== Cavia porcellus FKBP10 – Peptidylprolyl isomerase ==

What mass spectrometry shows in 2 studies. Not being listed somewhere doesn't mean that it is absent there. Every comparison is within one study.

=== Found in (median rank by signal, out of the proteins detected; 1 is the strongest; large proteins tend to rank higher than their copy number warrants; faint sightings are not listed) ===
  sclera; rank 130 of 6100 (1 study)
  choroid; rank 370 of 6700 (1 study)
  cochlea; rank 830 of 1300 (1 study)
  retina; rank 3100 of 6600 (1 study)